# Staphylococcus aureus tcaA Membrane-associated protein TcaA

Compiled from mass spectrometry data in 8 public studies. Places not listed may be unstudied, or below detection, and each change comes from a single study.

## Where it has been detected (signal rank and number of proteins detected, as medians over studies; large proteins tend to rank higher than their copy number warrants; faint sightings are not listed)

* cultured cells; rank 780 of 1600 (5 studies, 500 to 1100)

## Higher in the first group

* crizotinib (0.5x MIC, 2 h) vs untreated [S. aureus Newman cultured in TSB]: 1.9x (n=3)
* 3.13 µM I16 vs DMSO, stationary phase [Staphylococcus aureus NCTC 8325 cultures in stationary growth phase]: 1.7x (n=3)
* growth in milk vs growth on BHI [Staphylococcus aureus JE2 (MRSA) cultures grown on agar]: quantified only in Milk (n=5)
* growth in milk vs growth on bovine serum [Staphylococcus aureus JE2 (MRSA) cultures grown on agar]: quantified only in Milk (n=5)

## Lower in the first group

* stationary phase vs exponential phase [Staphylococcus aureus NCTC8325 cultures in Mueller-Hinton broth]: 2.2x (n=4)